**Glycine max LOC100811169 – Macro domain-containing protein [K7M6T0]**

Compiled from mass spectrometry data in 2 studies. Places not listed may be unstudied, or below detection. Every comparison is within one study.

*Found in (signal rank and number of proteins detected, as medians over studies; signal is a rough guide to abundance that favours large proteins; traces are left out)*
* alternative protein food — rank 1700 of 4300 (1 study)
* root — rank 3200 of 5500 (1 study)

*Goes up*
* flooding (2 days) vs non-flooded, in wild type — roots including hypocotyl of 4-day-old soybean seedlings, cultivar Enrei — 1.5x (n=3)